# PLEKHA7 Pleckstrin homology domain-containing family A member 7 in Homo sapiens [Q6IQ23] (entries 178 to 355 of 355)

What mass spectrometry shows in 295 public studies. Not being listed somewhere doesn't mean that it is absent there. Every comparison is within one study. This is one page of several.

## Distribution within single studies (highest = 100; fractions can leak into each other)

AsPC-1 cells 100, HPAC cells 71, Panc 10.05 cells 57, SW1990 cells 48, down to PANC-1 cells 33
fractions of neural stem cells: nucleus 100, whole 41, cytosol 25

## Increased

migrasomes purified from human 786-O renal carcinoma cells; ITM2B knockdown vs control: 2.5x (n=3)
human A431 epidermoid carcinoma cells; gefitinib (48 h) vs untreated, both with control siRNA: 1.5x (n=3)
primary human brain astrocytes cultured from healthy cortical tissue; SARS-CoV-2 infection vs mock: 1.3x (n=3)
cultured human cells; FBL knockdown vs scrambled control, 48 h: 1.5x (n=3)
human neocortex-derived neuroepithelial stem cell cultures; 30 days of differentiation vs undifferentiated stem cells: 3.1x (n=3)
human neocortex-derived neuroepithelial stem cell cultures; 60 days of differentiation vs undifferentiated stem cells: 2.9x (n=3)
human neocortex-derived neuroepithelial stem cell cultures; 90 days of differentiation vs undifferentiated stem cells: 3.2x (n=3)
human neocortex-derived neuroepithelial stem cell cultures; 120 days of differentiation vs undifferentiated stem cells: 3.6x (n=2)
embryoid bodies differentiated from human H9 embryonic stem cells vs human H9 embryonic stem cells; embryoid body differentiation vs undifferentiated stem cells: 1.4x (n=3)
embryoid bodies differentiated from human HS980 embryonic stem cells vs human HS980 embryonic stem cells; embryoid body differentiation vs undifferentiated stem cells: 2.1x (n=3)
human HEK293T cells; chronic heat stress 39 °C for 4 days vs 37 °C, wild type: 1.7x (n=3)
human HEK293T cells; cPDS vs untreated: 2x (n=5)
human iPSC-derived cardiomyocytes; day 60 vs day 5 of maturation, wild type: 11x (n=3)
human iPSC-derived cardiomyocytes; day 60 vs day 5 of maturation, cTnC D65A mutant: 5.1x (n=3)
human induced pluripotent stem cells differentiated into keratinocytes in culture; day 17 of differentiation vs day 0: 3.8x (n=5)
human Ff-I01 iPSCs differentiated into hepatocyte-like cells in 2D culture; day 17 of differentiation vs day 0 iPSCs: 4.4x (n=2)
human Ff-I01 iPSCs differentiated into hepatocyte-like cells in 2D culture; day 21 of differentiation vs day 0 iPSCs: 3.8x (n=3)
human jejunal enteroids derived from adult stem cells; basal-out suspension culture vs Matrigel culture, both in differentiation medium for 6 days: 2x (n=4)
human jejunal enteroids derived from adult stem cells; apical-out suspension culture vs Matrigel culture, both in differentiation medium for 6 days: 2.6x (n=4)
human MCF7 breast cancer cells; long-term estrogen-deprived (LTED) vs parental, both serum-starved and unstimulated: 2.6x (n=3)
human MCF7 breast cancer cells; tamoxifen-resistant (TAMR) vs parental, both serum-starved and unstimulated: 2.5x (n=3)
human MCF7 breast cancer cells; long-term estrogen-deprived (LTED) cells in their own estrogen-free medium vs parental cells in normal medium: 3.1x (n=3)
human MCF7 breast cancer cells; tamoxifen-resistant (TAMR) cells with 4-hydroxytamoxifen vs parental cells in normal medium: 2.8x (n=3)
human MCF7 breast cancer cells; long-term estrogen deprivation vs parental regular medium: 3.4x (n=3)
human MDA-MB-231 breast cancer cells; palbociclib (7 days) vs DMSO, in serum-containing medium: 1.6x (n=2)
human OCI-Ly18 diffuse large B cell lymphoma cells; EZH2 inhibitor vs DMSO: 2x (n=4)
human OCI-Ly18 diffuse large B cell lymphoma cells; DOT1L inhibitor plus EZH2 inhibitor vs DMSO: 1.7x (n=4)
human OE33 oesophageal adenocarcinoma cells; radioresistant OE33R vs parental radiosensitive OE33P: 1.8x (n=4)
pancreatic cells differentiated in vitro from human embryonic stem cell line HUES8; day 59 duct-like organoids vs day 13 pancreatic progenitors: 1.3x (n=3)
human ReNcell neural stem cells differentiated into neurons; day 3 vs day 0 of neuronal induction, 2D culture: 1.7x (n=2)
human ReNcell neural stem cells differentiated into neurons; day 3 vs day 0 of neuronal induction, 3D culture: 1.5x (n=2)
in vitro differentiated human SGBS adipocytes; 10 µM TBBPS vs DMSO (4 days): quantified only in TBBPS 10 µM 4d (n=4)
in vitro differentiated human SGBS adipocytes; 10 µM TCBPA vs DMSO (4 days): quantified only in TCBPA 10 µM 4d (n=4)
human SW620 colorectal adenocarcinoma cells vs human SW480 colorectal adenocarcinoma cells; SW620 vs SW480 cells: 1.5x (n=3)
human TC-32 Ewing sarcoma cells with doxycycline-inducible EWSR1-FLI1 shRNA; doxycycline-induced EWSR1-FLI1 knockdown vs untreated: 3.5x (n=3)
laser-microdissected grey matter of temporal cortex from human post-mortem brain; semantic dementia vs non-demented controls: 1.7x (n=22)
post-mortem middle temporal lobe grey matter from human donors; early-onset Alzheimer's disease vs age-matched cognitively unimpaired younger controls: 1.6x (n=11)
human naive pluripotent stem cells differentiated in 2D culture toward trophectoderm; 2% DMSO vs N2B27 medium without DMSO: 2.2x

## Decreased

human 22Rv1 prostate cancer cells; PeS-9 (4 µM, 48 h) vs DMSO vehicle: 2.8x (n=3)
human A1847 ovarian cancer cells; dBET6-resistant vs parental: 9.4x (n=4)
human A1847 ovarian cancer cells; thalidomide-degrader-resistant vs parental: 12x (n=4)
brain organoids derived from human induced pluripotent stem cells; novel reassortant OROV infection vs mock: 2.6x (n=3)
surgically resected breast tissue from patients with triple-negative breast cancer; triple-negative breast tumor vs matched adjacent non-tumor tissue: 2x (n=9)
cultured human cells; covalent PIN1 inhibitor CL71 vs DMSO: 1.4x (n=2)
patient-derived GNS166 glioma stem cells cultured as adherent neural stem cell cultures; 5 µM FRB56 vs untreated: 1.9x (n=4)
human HCT116 colorectal cancer cells; BRG1 knockout after 8 months vs early time point: 1.6x (n=2)
human HEK293 Flp-In T-REx cells with tetracycline-induced KRAS-APEX2 fusion; KRAS G13D vs wild-type KRAS expression: 1.8x (n=3)
human HEK293 wild-type cells; hypoxia (1% O2, 1 week) vs normoxia (21% O2): 1.5x (n=3)
human HEK293T cells; MG132 vs DMSO in cysteine-free medium: 1.8x (n=4)
H9 human embryonic stem cells differentiating into induced neurons by NGN2 induction; day 1 vs day 0 of neuronal differentiation: 1.4x (n=2)
H9 human embryonic stem cells differentiating into induced neurons by NGN2 induction; day 2 vs day 0 of neuronal differentiation: 1.7x (n=2)
H9 human embryonic stem cells differentiating into induced neurons by NGN2 induction; day 4 vs day 0 of neuronal differentiation: 3.1x (n=2)
H9 human embryonic stem cells differentiating into induced neurons by NGN2 induction; day 6 vs day 0 of neuronal differentiation: 2.6x (n=2); this study has 3 more such comparisons
human iPSC-derived cells carrying doxycycline-inducible NGN2, cultured feeder-free; day 7 of neuronal induction vs undifferentiated iPSCs: quantified only in iPSC (n=3)
human iPSC-derived cells carrying doxycycline-inducible NGN2, cultured feeder-free; day 14 of neuronal induction vs undifferentiated iPSCs: 2.9x (n=3)
intestinal biopsies (ileum or colon) from newly diagnosed, treatment-naive patients and healthy controls; Crohn's disease vs healthy control: 1.9x (n=67)
small extracellular vesicles from the supernatant of human iPSC-derived astrocytes; JC polyomavirus infection (day 21) vs mock infection: 1.9x (n=4)
small extracellular vesicles from the supernatant of human iPSC-derived astrocytes; JC polyomavirus infection (day 28) vs mock infection: 2x (n=4)
human iPSC-derived endothelial cells vs human induced pluripotent stem cells; iPSC-derived endothelial cells (day 21) vs undifferentiated iPSCs: quantified only in iPSC (n=3)
human KOLF2.1J iPSCs differentiated into neurons in culture; day 3 of neuronal differentiation vs undifferentiated iPSCs: 4.6x (n=5)
human KOLF2.1J iPSCs differentiated into neurons in culture; day 7 of neuronal differentiation vs undifferentiated iPSCs: quantified only in day 0 (n=5)
human LNCaP cells grown in charcoal-stripped serum medium; 10 nM R1881 vs ethanol vehicle: 1.7x (n=3)
human MDA-MB-231 breast cancer cells; WEHI-092 (6 h) vs DMSO: 1.7x (n=5)
laser-microdissected cells from formalin-fixed prostate tissue of a patient with signet ring cell carcinoma; signet ring carcinoma cells vs non-cancerous epithelial cells: 1.8x (n=3)
human induced pluripotent stem cell-derived retinal pigment epithelium monolayers; 12 h after enzymatic dissociation vs undissociated monolayer: 1.4x (n=3)
human induced pluripotent stem cell-derived retinal pigment epithelium monolayers; 48 h after enzymatic dissociation vs undissociated monolayer: 1.7x (n=3)
human SKBR3 cells; 10-fold excess cysteine vs complete medium (24 h): 1.7x (n=3)
intact dorsal forebrain-enriched telencephalic organoids grown from human H9 embryonic stem cells; day 60 vs day 40: 1.4x (n=3)
human U251 glioblastoma cells under continuous temozolomide treatment; temozolomide for 10 days vs untreated: 1.6x (n=5)
human U2OS cells; EL133 vs DMSO: 2.2x (n=4)
human UM-Chor1 chordoma cells expressing Cas9; TBXT-inhibiting DARPin D4 vs control DARPin E3_5, both with non-targeting sgRNA: 8.6x (n=3)
human VL-17A cells (HepG2 derivative overexpressing alcohol dehydrogenase and CYP2E1); 100 mM ethanol for 48 h vs untreated: 1.9x (n=5)

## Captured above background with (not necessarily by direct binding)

streptavidin pull-downs from human 16HBE bronchial epithelial cells; CAR-BirA BioID vs control construct: 11x (n=4)
streptavidin pull-downs from human cells expressing miniTurbo-OPTN-GFP; biotin labeling vs no biotin, both after bafilomycin A1 pretreatment: 5.3x (n=4)
BirA*-FLAG bait BioID streptavidin pull-downs from human Flp-In T-REx 293 cells; Kir2.1 wild-type BioID vs transmembrane control BioID: quantified only in Kir2.1 WT (n=3)
streptavidin pull-downs from human Flp-In T-REx HEK293 cells expressing BirA* fusion proteins, treated with tetracycline and biotin; EPHB6-BirA*-FLAG pull-down vs YFP-BirA*-FLAG control: 26x (n=3)
streptavidin pull-downs of miniTurbo proximity labelling in human Flp-In T-REx 293 cells; LYN-miniTurbo pull-down vs GFP-miniTurbo, both DMSO: 12x (n=3)
anti-GFP pull-downs from human HEK293 cells; GFP-NRBP1 pull-down vs wild-type cells (no GFP), untreated: 3x (n=5, technical repeats)
GFP-Trap pull-downs from human HEK293 cells overexpressing EGFP-tagged constructs; EGFP-MAST1 truncation mast116 pull-down vs EGFP alone: 11x (n=3)
GFP-Trap pull-downs from human HEK293 cells overexpressing EGFP-tagged constructs; EGFP-MAST1 truncation mast168 pull-down vs EGFP alone: 8.7x (n=3)
streptavidin pull-downs from human HEK293T cells; miniTurbo-CSNK1G1 (30 min biotin) vs miniTurbo-V5 alone (60 min biotin): quantified only in CK1γ1 bait (n=3)
streptavidin pull-downs from human HEK293T cells; miniTurbo-CSNK1G3 (30 min biotin) vs miniTurbo-V5 alone (60 min biotin): quantified only in CK1γ3 bait (n=3)
anti-FLAG pull-downs from human HEK293T cells; RPL28-9xFLAG pull-down vs parental HEK293T pull-down: 2.4x (n=4)
streptavidin pull-downs from human HEK293 T-REx cells expressing BirA*-FLAG fusions, induced with tetracycline and treated with biotin; EPHA2-BirA*-FLAG BioID vs YFP-BirA*-FLAG control: 13x (n=3)
streptavidin pull-downs of biotinylated proteins from human HEK293 T-REx cells expressing miniTurboID-V5; PRICKLE2 miniTurboID vs miniTurboID alone: 20x (n=5)
streptavidin pull-downs of biotinylated proteins from human HEK293 T-REx cells expressing miniTurboID-V5; PRICKLE3 miniTurboID vs miniTurboID alone: 7.9x (n=5)
streptavidin pull-downs from human Hep3B hepatocellular carcinoma cells expressing doxycycline-induced BirA-tagged proteins; BirA-alpha-catenin pull-down vs BirA empty vector: quantified only in BirA-CTNNA1 (n=4)
anti-HA pull-downs from human HepG2-NTCP cells transfected with empty vector or HA-tagged hepatitis B virus core protein; HBc-HA pull-down vs empty vector control pull-down: quantified only in HBc-HA (n=3)
streptavidin pull-downs of biotinylated proteins from human Jurkat T cells; Kv1.3-TurboID fusion pull-down vs non-TurboID control pull-down: quantified only in Kv1.3-TurboID (n=3)
streptavidin pull-downs with biotinylated monobodies from human K562 cell lysate; AS25 monobody pull-down vs HA4 Y87A control monobody pull-down: 3.2x (n=3)

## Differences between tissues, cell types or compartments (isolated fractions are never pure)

Homo sapiens A549 cells; late vs early endosomes, infected without amphotericin B: 3.5x lower (n=3)
Homo sapiens CD4+ T cells; membrane/organelle fraction vs cytosol, resting cells: 2.8x lower (n=3)
Homo sapiens; foreskin fibroblasts vs H9 embryonic stem cells: 1.8x lower (n=3)
Homo sapiens; hepatic stellate cells vs hepatocytes: quantified only in Hepatocytes (n=3)
Homo sapiens; HepG2 cells vs PH5CH hepatocytes: 4.8x higher (n=3)
Homo sapiens; HT-29 cells vs iPSCs: 2.2x higher (n=3)
extracellular vesicles from conditioned medium of human Jurkat cells; 30,000 g pellet vs 10,000 g pellet: 1.9x higher (n=3)
extracellular vesicles from conditioned medium of human Jurkat cells; 100,000 g pellet vs 10,000 g pellet: 3.8x higher (n=3)
Homo sapiens; liver sinusoidal endothelial cells vs hepatocytes: quantified only in Hepatocytes (n=3)
human neural stem cells; nucleus vs whole cell input: 2.1x higher (n=4)
human neural stem cells; nucleus vs cytosol: 3.3x higher (n=4)
Homo sapiens; islets vs exocrine tissue, non-pregnant: 2.9x lower (n=6)
Homo sapiens; RKO cells vs iPSCs: 3.4x lower (n=3)

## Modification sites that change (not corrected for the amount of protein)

S1022 phosphorylation (Q6IQ23): human pluripotent stem cells differentiating into cerebral organoids; 8 days vs 0 min of differentiation: 2.4x lower (n=4)
S118 phosphorylation (Q6IQ23): human DLD-1 cells; 10% serum (10 min) vs untreated: 2x higher (n=4)
S121 phosphorylation (Q6IQ23): human PANC-1 pancreatic carcinoma cells; vvDD-IL2 vaccinia virus infection vs mock: 1.7x higher (n=4)
S288 phosphorylation (Q6IQ23): human PANC-1 pancreatic carcinoma cells; vvDD-IL2 vaccinia virus infection vs mock: 1.9x higher (n=4)
S363 phosphorylation (Q6IQ23): human BT-474 cells; 10% serum (10 min) vs untreated: 70x lower (n=4)
S363 phosphorylation (Q6IQ23): human NCI-H358 lung cancer cells; MRTX1257 (24 h) vs DMSO: 1.3x higher (n=4)
S363 phosphorylation (Q6IQ23): human HaCaT cells; 10% serum (10 min) vs untreated: 140x lower (n=4)
S363 phosphorylation (Q6IQ23): human OVCAR5 ovarian cancer cells; cisplatin for 24 h vs untreated, V5-CT45 cells: quantified only in CT45 cisplatin 24h (n=4)
S426 phosphorylation (Q6IQ23): human PANC-1 pancreatic carcinoma cells; vvDD-IL2 vaccinia virus infection vs mock: 2.6x higher (n=4)
S448 phosphorylation (Q6IQ23): human BL-2 Burkitt lymphoma cells; 30 min anti-IgM stimulation vs unstimulated, both with DMSO solvent: 2.4x higher (n=2)
S484 phosphorylation (Q6IQ23): human NCI-H358 lung cancer cells; MRTX1257 (72 h) vs DMSO: 2.1x higher (n=4)
S485 phosphorylation (Q6IQ23): human NCI-H358 lung cancer cells; MRTX1257 (24 h) vs DMSO: 1.9x higher (n=4)
S485 phosphorylation (Q6IQ23): human NCI-H358 lung cancer cells; MRTX1257 (72 h) vs DMSO: 2.1x higher (n=4)
S536 phosphorylation (Q6IQ23): human A549 cells; HBSS starvation (1 h) vs fed DMEM: 1.5x lower (n=6)
S556 phosphorylation (Q6IQ23): human pluripotent stem cells differentiating into cerebral organoids; 4 days vs 0 min of differentiation: 1.5x lower (n=4)
S556 phosphorylation (Q6IQ23): human pluripotent stem cells differentiating into cerebral organoids; 8 days vs 0 min of differentiation: 1.7x lower (n=4)
S565 phosphorylation (Q6IQ23): human BT-474 cells; 10% serum (10 min) vs untreated: 3.5x higher (n=4)
S565 phosphorylation (Q6IQ23): human HaCaT cells; 10% serum (10 min) vs untreated: 3.5x lower (n=4)
S565 and/or S569 phosphorylation (Q6IQ23): human OVCAR5 ovarian cancer cells; cisplatin for 24 h vs untreated, V5-CT45 cells: 3.6x higher (n=4)
S569 phosphorylation (Q6IQ23): human HaCaT cells; 10% serum (10 min) vs untreated: 58x higher (n=4)
S604 phosphorylation (Q6IQ23): human A549 cells; HBSS starvation (1 h) vs fed DMEM: 1.8x higher (n=6)
S612 phosphorylation (Q6IQ23): human 5637 bladder cancer cells; hypoxia and glucose deprivation vs normoxia and glucose-replete: 1.7x lower (n=3)
S612 phosphorylation (Q6IQ23): human NCI-H358 lung cancer cells; MRTX1257 (24 h) vs DMSO: 1.5x higher (n=4)
S612 phosphorylation (Q6IQ23): human NCI-H358 lung cancer cells; MRTX1257 (72 h) vs DMSO: 1.7x higher (n=4)
S612 phosphorylation (Q6IQ23): human Jurkat T cells; activation for 15 min vs unstimulated: 1.8x lower (n=3)
S612 phosphorylation (Q6IQ23): human Jurkat T cells; activation for 6 h vs unstimulated: 1.9x lower (n=3)
S612 phosphorylation (Q6IQ23): human Jurkat T cells; activation for 18 h vs unstimulated: 2.5x lower (n=3)
S612 phosphorylation (Q6IQ23): human MIA PaCa-2 cells; 10% serum (10 min) vs untreated: 5.4x lower (n=4)
S612 phosphorylation (Q6IQ23): human pluripotent stem cells differentiating into cerebral organoids; 4 days vs 0 min of differentiation: 1.4x lower (n=4)
S612 phosphorylation (Q6IQ23): human pluripotent stem cells differentiating into cerebral organoids; 8 days vs 0 min of differentiation: 1.3x lower (n=4)
S612 phosphorylation (Q6IQ23): human SW-480 colorectal adenocarcinoma cells; LB-100 (4 µM, 12 h) vs untreated: 1.7x lower (n=4)
S631 phosphorylation (Q6IQ23): human HaCaT cells; 10% serum (10 min) vs untreated: 1.7x lower (n=4)
S631 phosphorylation (Q6IQ23): human MCF7 breast cancer cells; tamoxifen-resistant (TAMR) vs parental, both serum-starved and unstimulated: 5.6x higher (n=3)
S631 phosphorylation (Q6IQ23): human OE19 oesophageal adenocarcinoma cells; lapatinib (24 h) vs DMSO: 45x lower (n=3)
S643 phosphorylation (Q6IQ23): human BT-474 cells; 10% serum (10 min) vs untreated: 1.6x lower (n=4)
S643 phosphorylation (Q6IQ23): human OVCAR5 ovarian cancer cells; cisplatin for 24 h vs untreated, V5-CT45 cells: quantified only in CT45 cisplatin 24h (n=4)
S867 phosphorylation (Q6IQ23): human BT-474 cells; 10% serum (10 min) vs untreated: 2.9x lower (n=4)
S867 phosphorylation (Q6IQ23): human DLD-1 cells; 10% serum (10 min) vs untreated: 3.6x lower (n=4)
S867 phosphorylation (Q6IQ23): human H1944 lung adenocarcinoma cells grown after hormone deprivation; hydrocortisone (2.75 µM, 48 h) vs vehicle: 9.8x higher (n=3)
S867 phosphorylation (Q6IQ23): human NCI-H358 lung cancer cells; MRTX1257 (24 h) vs DMSO: 1.9x higher (n=4)
S867 phosphorylation (Q6IQ23): human NCI-H358 lung cancer cells; MRTX1257 (72 h) vs DMSO: 1.6x higher (n=4)
S867 phosphorylation (Q6IQ23): human HaCaT cells; 10% serum (10 min) vs untreated: 2.1x lower (n=4)
S867 phosphorylation (Q6IQ23): human OE19 oesophageal adenocarcinoma cells; lapatinib (2 h) vs DMSO: 4.4x higher (n=3)
S867 phosphorylation (Q6IQ23): human OE19 oesophageal adenocarcinoma cells; lapatinib (24 h) vs DMSO: 1.7x higher (n=3)
S867 and/or S871 phosphorylation (Q6IQ23): human OVCAR5 ovarian cancer cells; cisplatin for 24 h vs untreated, V5 control cells: 2.5x higher (n=4)
S867 and/or S871 phosphorylation (Q6IQ23): human OVCAR5 ovarian cancer cells; cisplatin for 24 h vs untreated, V5-CT45 cells: 1.8x higher (n=4)
S871 phosphorylation (Q6IQ23): human BT-474 cells; 10% serum (10 min) vs untreated: 1.9x higher (n=4)
S871 phosphorylation (Q6IQ23): human DLD-1 cells; 10% serum (10 min) vs untreated: 490x higher (n=4)
S903 phosphorylation (Q6IQ23): human 5637 bladder cancer cells; hypoxia and glucose deprivation vs normoxia and glucose-replete: 3.9x lower (n=3)
S903 phosphorylation (Q6IQ23): human NCI-H358 lung cancer cells; MRTX1257 (72 h) vs DMSO: 1.6x higher (n=4)
S903 phosphorylation (Q6IQ23): human OVCAR5 ovarian cancer cells; cisplatin for 24 h vs untreated, V5 control cells: 2.3x higher (n=4)
S903 phosphorylation (Q6IQ23): human OVCAR5 ovarian cancer cells; cisplatin for 24 h vs untreated, V5-CT45 cells: 2x higher (n=4)
S903 phosphorylation (Q6IQ23): human SW837 colorectal cancer cells; MRTX1257 (72 h) vs DMSO: 1.3x higher (n=4)
S907 phosphorylation (Q6IQ23): human 5637 bladder cancer cells; hypoxia and glucose deprivation vs normoxia and glucose-replete: 2.8x lower (n=3)
S907 phosphorylation (Q6IQ23): human NCI-H358 lung cancer cells; MRTX1257 (72 h) vs DMSO: 1.4x higher (n=4)
S907 phosphorylation (Q6IQ23): human OVCAR5 ovarian cancer cells; cisplatin for 24 h vs untreated, V5 control cells: 2.2x higher (n=4)
S907 phosphorylation (Q6IQ23): human OVCAR5 ovarian cancer cells; cisplatin for 24 h vs untreated, V5-CT45 cells: 1.9x higher (n=4)
S95 phosphorylation (Q6IQ23): human HaCaT cells; 10% serum (10 min) vs untreated: 4.1x higher (n=4)
T1023 phosphorylation (Q6IQ23): human NCI-H358 lung cancer cells; MRTX1257 (24 h) vs DMSO: 1.8x higher (n=4)
T1023 phosphorylation (Q6IQ23): human NCI-H358 lung cancer cells; MRTX1257 (72 h) vs DMSO: 1.7x higher (n=4)
T1023 phosphorylation (Q6IQ23): human pluripotent stem cells differentiating into cerebral organoids; 8 days vs 0 min of differentiation: 1.7x lower (n=4)
T1037 phosphorylation (Q6IQ23): human BT-474 cells; 10% serum (10 min) vs untreated: 2.1x lower (n=4)
T1037 phosphorylation (Q6IQ23): human D425 medulloblastoma cells; Prostetin (250 nM, 1 h) vs DMSO, both stimulated with bFGF: 1.4x lower (n=3)
T454 phosphorylation (Q6IQ23): human D425 medulloblastoma cells; Prostetin (250 nM, 1 h) vs DMSO, both stimulated with bFGF: 1.4x lower (n=3)
T454 phosphorylation (Q6IQ23): human HaCaT cells; 10% serum (10 min) vs untreated: 2x higher (n=4)
T472 phosphorylation (Q6IQ23): human D425 medulloblastoma cells; Prostetin (250 nM, 1 h) vs DMSO, both stimulated with bFGF: 2x lower (n=3)
T538 phosphorylation (Q6IQ23): human cardiac organoids derived from pluripotent stem cells in culture; mavacamten vs DMSO control: quantified only in Mavacamten (n=4)
T870 phosphorylation (Q6IQ23): human BT-474 cells; 10% serum (10 min) vs untreated: 360x lower (n=4)
T875 phosphorylation (Q6IQ23): human DLD-1 cells; 10% serum (10 min) vs untreated: 43x higher (n=4)
Y365 phosphorylation (Q6IQ23): human BT-474 cells; 10% serum (10 min) vs untreated: 7.9x higher (n=4)
Y524 phosphotyrosine (Q6IQ23): human TMD8 lymphoma cells expressing BTK; pirtobrutinib vs DMSO in BTK L528W cells: 1.4x lower (n=3)
Y665 phosphotyrosine (Q6IQ23): human TMD8 lymphoma cells expressing BTK; pirtobrutinib vs DMSO in wild-type BTK cells: 2.1x higher (n=2)
Y665 phosphotyrosine (Q6IQ23): human TMD8 lymphoma cells expressing BTK; pirtobrutinib vs DMSO in BTK L528W cells: 1.5x higher (n=3)